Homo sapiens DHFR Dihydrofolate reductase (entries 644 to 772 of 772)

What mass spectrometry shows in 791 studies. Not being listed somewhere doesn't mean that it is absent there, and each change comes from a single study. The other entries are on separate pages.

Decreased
  day 11 of differentiation vs day 0 iPSCs — human Ff-I01 iPSCs differentiated into hepatocyte-like cells in 2D culture — 10-fold (n=3)
  day 13 of differentiation vs day 0 iPSCs — human Ff-I01 iPSCs differentiated into hepatocyte-like cells in 2D culture — 16-fold (n=3)
  apical-out suspension culture vs Matrigel culture, both in differentiation medium for 6 days — human jejunal enteroids derived from adult stem cells — 3.4-fold (n=4)
  CTL019 CAR-T cells (3 days) vs no CAR-T cells, non-targeting control — human JeKo-1 mantle cell lymphoma cells with CRISPR activation — 1.8-fold (n=3)
  pitavastatin (24 h) vs DMSO, in BRAF-inhibitor resistant cells — human K029A melanoma cells — 1.7-fold (n=3)
  pitavastatin (24 h) vs DMSO, in LacZ-expressing cells — chronically BRAF-inhibitor adapted human K029A melanoma cells — 1.3-fold (n=3)
  PMA vs untreated, in SNORD98-inactivated cells — human K562 cells with SNORD98 gene inactivated — 1.7-fold (n=4)
  PMA vs untreated, in SNORD91A-inactivated cells — human K562 cells with SNORD91A gene inactivated — 2.3-fold (n=4)
  heat shock (0 h recovery) vs mock shock — NP-40-soluble proteins of human K562 cells — 1.4-fold (n=3)
  heat shock (2 h recovery) vs mock shock — NP-40-soluble proteins of human K562 cells — 1.4-fold (n=3)
  heat shock (3 h recovery) vs mock shock — NP-40-soluble proteins of human K562 cells — 1.4-fold (n=3)
  CDS2 knockout vs control sgRNA — human K562 leukemia cells — 1.6-fold (n=4)
  imatinib-resistant ImR vs parental K562, both drug-free — human K562 chronic myeloid leukemia cells and their imatinib-resistant derivative ImR — 1.4-fold (n=4)
  LIN28A overexpression vs empty vector — human K562 cells stably transduced with a lentiviral vector — 1.3-fold (n=3)
  50 µM forskolin (24 h) vs ethanol solvent control — human KGN granulosa tumor cells — 2.2-fold (n=3)
  TGF-β for 48 h (samples labelled tgfb_1ug) vs untreated — primary human kidney proximal tubular epithelial cells (hTECs) expanded in culture — 1.3-fold (n=3)
  differentiation day 1 (24 h) vs proliferating myoblasts (day -1) — immortalized human KM155C25 skeletal muscle satellite cells — 2.4-fold (n=3)
  differentiation day 2 (48 h) vs proliferating myoblasts (day -1) — immortalized human KM155C25 skeletal muscle satellite cells — 4.6-fold (n=3)
  differentiation day 3 (72 h) vs proliferating myoblasts (day -1) — immortalized human KM155C25 skeletal muscle satellite cells — 6.2-fold (n=3)
  differentiation day 4 (96 h) vs proliferating myoblasts (day -1) — immortalized human KM155C25 skeletal muscle satellite cells — 6.9-fold (n=3)
  bicalutamide-resistant vs parental — human LNCaP prostate cancer cells grown as 3D organoids in matrix — 1.8-fold (n=4)
  apalutamide-resistant vs parental — human LNCaP prostate cancer cells grown as 3D organoids in matrix — 2.1-fold (n=4)
  10 nM R1881 vs ethanol vehicle — human LNCaP cells grown in charcoal-stripped serum medium — 4.1-fold (n=3)
  compound T (48 h) vs DMSO — human LNCaP cells — 2.1-fold (n=3)
  day 15 of differentiation vs day 0, wild type — human LUHMES cells differentiated towards neurons in culture — 6.4-fold (n=3)
  doxycycline-induced expanded PABPN1 (Ala16) vs vehicle — cytosolic fraction of human MB135 myoblasts with inducible PABPN1 Ala16 — 1.9-fold (n=3)
  TGF-β1 (10 days) vs untreated — human MCF10A cells — 1.6-fold (n=2)
  FGF2 (24 h) vs control — human MCF-7 breast cancer cells — 2.2-fold (n=3)
  FGF4 (24 h) vs control — human MCF-7 breast cancer cells — 2.1-fold (n=3)
  STARD7 shRNA knockdown vs control shRNA — human MCF7 breast cancer cells — 2.2-fold (n=3)
  palbociclib (7 days) vs DMSO, in serum-containing medium — human MDA-MB-231 breast cancer cells — 5.1-fold (n=2)
  palbociclib (7 days) vs DMSO, serum-free medium for the last 24 h — human MDA-MB-231 breast cancer cells — 5-fold (n=3)
  palbociclib (7 days) vs DMSO — serum-free culture medium of human MDA-MB-231 breast cancer cells — 3.6-fold (n=3)
  Melbourne Medium vs conventional DMEM, both in 2D culture — human MDA-MB-231 breast cancer cells — 1.5-fold (n=4)
  doxycycline-induced CTTN knockdown vs uninduced — Mel-167 circulating melanoma tumor cell line with doxycycline-inducible CTTN shRNA — 2.3-fold (n=3)
  JPH203 vs untreated — human MIA PaCa-2 pancreatic cancer cells — 1.5-fold (n=3)
  palbociclib (24 h) vs DMSO — human MM.1S multiple myeloma cells — 1.7-fold (n=2)
  YKL-06-102 (24 h) vs DMSO — human MM.1S multiple myeloma cells — 1.5-fold (n=2)
  E14 (1 µM, 18 h) vs DMSO — human MM.1S multiple myeloma cells — 1.6-fold (n=4)
  PMA (96 h) vs untreated — human MO3.13 oligodendroglial cell line — 1.8-fold (n=3)
  PMA vs untreated — human MO3.13 oligodendroglial cell line — 1.8-fold (n=3)
  100 nM crenolanib vs DMSO control — human MOLM-14 acute myeloid leukemia cells — 1.9-fold (n=3)
  crenolanib plus HPI-1 combination vs DMSO control — human MOLM-14 acute myeloid leukemia cells — 2.6-fold (n=3)
  ALKAL2 with lorlatinib vs ALKAL2 alone, 24 h — human NB1 neuroblastoma cells — 1.6-fold (n=2)
  IFN-γ (48 h) vs no IFN-γ, both with PTP4A1 siRNA — human NCI-H1944 lung adenocarcinoma cells — 1.4-fold (n=3)
  HPV8 E7 expression vs empty vector — human N/TERT keratinocytes grown on fibronectin-coated dishes for 96 h — 2-fold (n=6)
  ALAS1 sgRNA vs scrambled sgRNA, 6 days after doxycycline — human OCI-AML3 acute myeloid leukemia cells with doxycycline-induced sgRNA expression — 1.5-fold (n=4)
  doxycycline-induced CDS2 knockout vs DMSO vehicle — human OMM2.5 uveal melanoma cells expressing Cas9 with a doxycycline-inducible CDS2 sgRNA — 4.5-fold (n=3)
  BCL2 inhibitor (72 h) vs DMSO — human high-grade serous ovarian cancer cells — 1.6-fold (n=3)
  RMC-7977 (168 h) vs DMSO — human PANC-1 pancreatic cancer cells — 1.9-fold (n=3)
  sotorasib (5 days) vs DMSO — human pancreatic ductal adenocarcinoma cells — 1.6-fold (n=3)
  day 59 duct-like organoids vs day 13 pancreatic progenitors — pancreatic cells differentiated in vitro from human embryonic stem cell line HUES8 — 2-fold (n=3)
  500 nM brequinar (7 days) vs DMSO — human PaTu-8902 pancreatic cancer cells — 1.6-fold (n=3)
  5 uM brequinar (7 days) vs DMSO — human PaTu-8902 pancreatic cancer cells — 1.5-fold (n=3)
  compound T (48 h) vs DMSO — human PC3 cells — 3.2-fold (n=3)
  olaparib plus abiraterone (24 h) vs untreated — patient-derived organoids from metastatic prostate cancer (line B110L) — 1.6-fold (n=2)
  olaparib plus abiraterone vs olaparib alone (24 h) — patient-derived organoids from metastatic prostate cancer (line B110L) — 1.6-fold (n=2)
  JNJ-64619178 plus indisulam (96 h) vs DMSO — human PSN1 pancreatic cancer cells — 1.5-fold (n=8)
  doxycycline-induced EWSR1-FLI1 knockdown vs untreated — human RD-ES Ewing sarcoma cells with doxycycline-inducible EWSR1-FLI1 shRNA — 3.1-fold (n=3)
  day 3 vs day 0 of neuronal induction, 2D culture — human ReNcell neural stem cells differentiated into neurons — 3.5-fold (n=2)
  day 8 vs day 0 of neuronal induction, 2D culture — human ReNcell neural stem cells differentiated into neurons — 6.8-fold (n=2)
  day 18 vs day 0 of neuronal induction, 2D culture — human ReNcell neural stem cells differentiated into neurons — 2.5-fold (n=2)
  day 3 vs day 0 of neuronal induction, 3D culture — human ReNcell neural stem cells differentiated into neurons — 2-fold (n=2); this study has 2 more such comparisons
  FT671 vs DMSO, undifferentiated — human SH-SY5Y neuroblastoma cells — 1.7-fold (n=3)
  retinoic acid in 10% FBS for 6 days vs undifferentiated — human SH-SY5Y neuroblastoma cells — 2.1-fold (n=3)
  retinoic acid then retinoic acid plus TPA in 10% FBS for 6 days vs undifferentiated — human SH-SY5Y neuroblastoma cells — 5.4-fold (n=3)
  retinoic acid in 3% FBS for 6 days vs undifferentiated — human SH-SY5Y neuroblastoma cells — 1.5-fold (n=3)
  retinoic acid then retinoic acid plus TPA in 3% FBS for 6 days vs undifferentiated — human SH-SY5Y neuroblastoma cells — 1.7-fold (n=3)
  differentiation for 10 days vs undifferentiated, wild type — human SH-SY5Y neuroblastoma cells — 7.9-fold (n=3)
  doxycycline-induced EWSR1-FLI1 knockdown vs untreated — human SK-ES-1 Ewing sarcoma cells with doxycycline-inducible EWSR1-FLI1 shRNA — 1.6-fold (n=3)
  4 days vs 0 min of differentiation — human pluripotent stem cells differentiating into cerebral organoids — 1.3-fold (n=4)
  FB23-2 (8 µM, 24 h) vs DMSO — patient-derived SU-DIPGXIII diffuse midline glioma cells — quantified only in DMSO control (n=3)
  hypoxia vs normoxia, both at pH 6.4 — human SW1222 colorectal cancer cells — 2.5-fold (n=3)
  acidic pH 6.4 vs pH 7.4, both in hypoxia — human SW1222 colorectal cancer cells — 3.2-fold (n=3)
  Pladienolide B (1.5 nM, 48 h) vs untreated — human SW620 colorectal adenocarcinoma cells — 1.3-fold (n=3)
  chronic vs acute stimulation at day 6 — in vitro stimulated primary human T cells — 1.6-fold (n=3)
  day 60 vs day 40 — intact dorsal forebrain-enriched telencephalic organoids grown from human H9 embryonic stem cells — 1.5-fold (n=3)
  day 90 vs day 60 — intact dorsal forebrain-enriched telencephalic organoids grown from human H9 embryonic stem cells — 1.4-fold (n=3)
  PMA-differentiated M0 macrophages vs undifferentiated THP-1 monocytes — PMA-differentiated human THP-1 macrophages vs human THP-1 cells — quantified only in THP-1 monocytes (n=3)
  Nutlin-3a (24 h) vs DMSO, in parental cells — human U2OS osteosarcoma cells — 2.9-fold (n=10)
  Nutlin-3a (24 h) vs DMSO, in RFX7 knock-out cells — human U2OS osteosarcoma cells — 3.7-fold (n=10)
  CPSF6 knockdown vs non-silencing control, both at 37 °C — human U-2 OS osteosarcoma cells — 1.7-fold (n=4)
  CPSF6 knockdown vs non-silencing control, both at 39 °C — human U-2 OS osteosarcoma cells — 3.6-fold (n=4)
  39 °C vs 37 °C in CPSF6 knockdown cells — human U-2 OS osteosarcoma cells — 2.3-fold (n=4)
  1 mM glyoxal (48 h) vs untreated — primary human umbilical vein endothelial cells (HUVEC) — 1.8-fold (n=4)
  TBXT-inhibiting DARPin D4 vs control DARPin E3_5, both with non-targeting sgRNA — human UM-Chor1 chordoma cells expressing Cas9 — 1.9-fold (n=3)
  TBXT-inhibiting DARPin D4 vs control DARPin E3_5, both with IGFBP3 knockout — human UM-Chor1 chordoma cells expressing Cas9 — 2.2-fold (n=3)
  1 nM R1881 for 28 h vs DMSO — human VCaP prostate cancer cells after 2 days in hormone-deprived medium — 1.5-fold (n=3)
  100 mM ethanol for 48 h vs untreated — human VL-17A cells (HepG2 derivative overexpressing alcohol dehydrogenase and CYP2E1) — 3.5-fold (n=5)
  TA shRNA knockdown vs no knockdown, both with doxycycline for 9 days — human WaGa Merkel cell carcinoma cells — quantified only in control (n=3)

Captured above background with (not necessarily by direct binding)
  PHB2-BirA*-Flag pull-down vs BirA*-Flag alone — streptavidin pull-downs from human cultured cells expressing BirA*-Flag fusions — 4.4-fold (n=3)
  NDUFA9 pull-down vs mitochondrial-targeted control, empty vector, DMSO — streptavidin pull-downs of mitochondrial fractions from human cultured cells expressing TurboID (BF) fusions — 2.3-fold (n=3)
  TurboID-TMEM192 vs cytosolic TurboID-NES, both after starvation and replenishment — streptavidin pull-downs of biotinylated proteins from human Flp-In T-REx 293 cells expressing TurboID fusions — 3.2-fold (n=3)
  GPER1-APEX2 with estradiol vs APEX2-NES control — streptavidin pull-downs of biotinylated proteins from human HEK293T cells transiently expressing APEX2 fusion proteins — 2.6-fold (n=3)
  split TurboID tau repeat domain proximity labeling vs mock transfection — streptavidin pull-downs of biotinylated proteins from human HEK293T cells — quantified only in split TurboID TauRD (n=6)
  Flag-p62 pull-down vs empty vector pull-down — anti-Flag pull-downs from human HEK293T cells — 18-fold (n=3)
  E273T envelope pull-down vs control pull-down — anti-FLAG pull-downs from human Huh7 cells expressing FLAG-tagged dengue virus envelope protein — quantified only in Huh7 E273T (n=3)
  StcE E447D pull-down vs unenriched lysate — StcE E447D mucin pull-downs from human K562 leukemia cell lysate vs human K562 leukemia cell lysate — 14-fold (n=3)
  StcE E447D pull-down vs unenriched lysate — StcE E447D mucin pull-downs from human OVCAR-3 ovarian cancer cell lysate vs human OVCAR-3 ovarian cancer cell lysate — 27-fold (n=3)
  surface-biotinylated capture vs control capture, hypoxia — streptavidin pull-downs from patient-derived glioblastoma culture U3017MG — quantified only in Surface hypoxia (n=3)
  endocytosed biotinylated capture vs control capture, hypoxia — streptavidin pull-downs from patient-derived glioblastoma culture U3017MG — quantified only in Endocytosed hypoxia (n=3)
  miniTurbo-mCherry-p62 proximity labelling vs mCherry-p62 without miniTurbo — streptavidin pull-downs of biotinylated proteins from human RPE1 cells stably expressing mCherry-p62 — 2.1-fold (n=4)
  MX2-TurboID fusion vs TurboID released from MX2 (T2A control), no interferon — streptavidin pull-downs of biotinylated proteins from human U87-MG cells expressing doxycycline-induced MX2 constructs with TurboID — 2.1-fold (n=4)
  MX2-TurboID fusion vs TurboID released from MX2 (T2A control), both infected with HSV-1 — streptavidin pull-downs of biotinylated proteins from human U87-MG cells expressing doxycycline-induced MX2 constructs with TurboID — 2.5-fold (n=4)

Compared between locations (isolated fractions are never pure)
  cancer-associated fibroblasts vs cancer cell lines — Homo sapiens — 2-fold lower (n=3)
  nucleus vs cytoplasm in mock-infected cells — Homo sapiens cultured cells — 8-fold lower (n=4)
  foreskin fibroblasts vs H9 embryonic stem cells — Homo sapiens — 1.7-fold lower (n=3)
  immortalized HCMEC/D3 cells vs primary HBMVEC — Homo sapiens — 1.6-fold higher (n=3)
  nuclear fraction vs cytoplasmic fraction — Homo sapiens HEK293F cells — 3.1-fold lower (n=4)
  microsomes vs cell lysate — human HEK293T cells expressing cleavable epitope-tagged SEC61b — 1.5-fold lower (n=3)
  HepG2 cells vs PH5CH hepatocytes — Homo sapiens — 2.3-fold lower (n=3)
  HLE cells vs PH5CH hepatocytes — Homo sapiens — 2-fold higher (n=3)
  Huh-7 Lunet hepatoma cells vs HEK293 cells — Homo sapiens — 2-fold lower (n=4)
  hiPS cells vs HEK293 cells, both carrying inducible KRAB-dCas9 — Homo sapiens — 1.8-fold lower (n=3)
  KURAMOCHI vs OVSAHO cells — Homo sapiens — 3.8-fold lower (n=6)
  KURAMOCHI vs NIHOVCAR3 cells — Homo sapiens — 2.2-fold lower (n=6)
  KURAMOCHI vs CAOV3 cells — Homo sapiens — 2-fold lower (n=6)
  nucleus vs whole cell input — human neural stem cells — 4-fold lower (n=4)
  nucleus vs cytosol — human neural stem cells — 5.2-fold lower (n=4)
  hSYN1::dTomato+ neurons vs SOX2::EGFP+ progenitors at day 40 — Homo sapiens — 3.4-fold lower (n=3)
  hSYN1::dTomato+ neurons vs SOX2::EGFP+ progenitors at day 60 — Homo sapiens — 3.1-fold lower (n=3)
  hSYN1::dTomato+ neurons vs SOX2::EGFP+ progenitors at day 90 — Homo sapiens — 3.4-fold lower (n=3)
  hSYN1::dTomato+ neurons vs SOX2::EGFP+ progenitors at day 120 — Homo sapiens — 3.5-fold lower (n=3)
  PC3 vs 22RV1 cells, both vehicle controls in full medium — Homo sapiens — 5.8-fold lower (n=2)

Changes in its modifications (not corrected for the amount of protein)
  K174 acetylation (P00374): HDAC3 knockout with catalytically inactive HDAC3 vs wild type — human HAP1 cells — 1.8-fold lower (n=3)
  K64 acetylation (P00374): HDAC3 knockout with catalytically inactive HDAC3 vs wild type — human HAP1 cells — 1.6-fold lower (n=3)
  K99 acetylation (P00374): HDAC3 knockout with catalytically inactive HDAC3 vs wild type — human HAP1 cells — 1.6-fold lower (n=3)
  S168 phosphorylation (P00374): copanlisib (24 h) vs vehicle control (24 h) — human pancreatic ductal adenocarcinoma cells — 2.1-fold higher (n=3)
  S168 phosphorylation (P00374): copanlisib plus subasumstat (24 h) vs vehicle control (24 h) — human pancreatic ductal adenocarcinoma cells — 2.1-fold higher (n=3)